Chlamydomonas reinhardtii CSP41a (Chloroplast stem-loop-binding protein)

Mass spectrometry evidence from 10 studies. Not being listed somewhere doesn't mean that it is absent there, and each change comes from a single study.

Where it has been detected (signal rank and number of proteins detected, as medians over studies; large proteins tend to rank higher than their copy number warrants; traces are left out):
- cultured cells | #400 of 1900 (9 studies, middle half 330 to 490)

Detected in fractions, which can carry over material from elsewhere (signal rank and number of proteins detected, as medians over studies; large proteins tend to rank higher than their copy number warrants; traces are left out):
- chloroplasts, low-density membrane | #26 of 210 (1 study)

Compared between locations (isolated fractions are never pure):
- chloroplast membrane fractions from Chlamydomonas reinhardtii cells; low-density membrane vs thylakoid membrane: 25-fold higher (n=2)

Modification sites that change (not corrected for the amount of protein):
- S367 phosphorylation (CHLRE_10g440050v5): Chlamydomonas reinhardtii cells grown photoautotrophically in TP medium (strains CC-124, CC-125 and CC-4375 IFT46::YFP); high light for 24 h vs normal light: 6.5-fold lower (n=12)